Adgf-D – Adenosine deaminase in Drosophila melanogaster

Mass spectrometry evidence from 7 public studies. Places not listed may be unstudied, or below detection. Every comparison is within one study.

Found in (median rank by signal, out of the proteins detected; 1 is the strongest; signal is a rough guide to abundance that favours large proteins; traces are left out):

head  no. 1400 of 5300 (3 studies, 940 to 1800)
prepupa  no. 2100 of 6900 (1 study)
larva  no. 2500 of 5100 (2 studies)

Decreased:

POLγ exonuclease-deficient mtDNA mutator vs tamas wild-type control [fat body of third instar Drosophila melanogaster larvae]: 1.8× (n=4)

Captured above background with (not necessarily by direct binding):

Golgi Mgat2-TurboID vs cytosolic V5-TurboID labeling [NeutrAvidin pull-downs of biotinylated proteins from fat body of Drosophila melanogaster larvae 6 h after wing imaginal disc ablation]: quantified only in Golgi Mgat2-TurboID (n=3)
ER BirA*G3-ER vs cytosolic V5-TurboID labeling [NeutrAvidin pull-downs of biotinylated proteins from fat body of Drosophila melanogaster larvae 6 h after wing imaginal disc ablation]: quantified only in ER BirA*G3 (n=3)
anti-BRP immunoprecipitation vs IgG control [immunoprecipitates from synaptosome preparations of adult Drosophila melanogaster heads]: 260× (n=4)
Golgi Mgat2-TurboID vs cytosolic V5-TurboID [biotinylated proteins pulled down from larval hemolymph of Drosophila melanogaster expressing a biotin ligase in the fat body]: 65× (n=3)
Golgi Mgat2-TurboID vs lacZ control without TurboID [biotinylated proteins pulled down from larval hemolymph of Drosophila melanogaster expressing a biotin ligase in the fat body]: 70× (n=3)
ER BirA*G3-ER vs lacZ control without TurboID [biotinylated proteins pulled down from larval hemolymph of Drosophila melanogaster expressing a biotin ligase in the fat body]: 63× (n=3)